## Schizosaccharomyces pombe elp1 Elongator complex protein 1

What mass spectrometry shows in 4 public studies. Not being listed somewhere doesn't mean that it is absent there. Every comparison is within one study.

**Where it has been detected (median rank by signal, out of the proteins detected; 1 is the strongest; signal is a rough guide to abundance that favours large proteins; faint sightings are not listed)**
- cultured cells  no. 1200 of 2400 (3 studies, 850 to 1300)

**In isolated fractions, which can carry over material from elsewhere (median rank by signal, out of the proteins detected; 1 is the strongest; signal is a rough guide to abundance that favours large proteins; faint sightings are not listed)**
- cultured cells, culture medium  no. 270 of 2800 (1 study)

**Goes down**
- phosphate starvation for 12 h vs phosphate-replete medium — culture medium of Schizosaccharomyces pombe cells grown in defined synthetic medium for 12 h — 2.8x (n=3)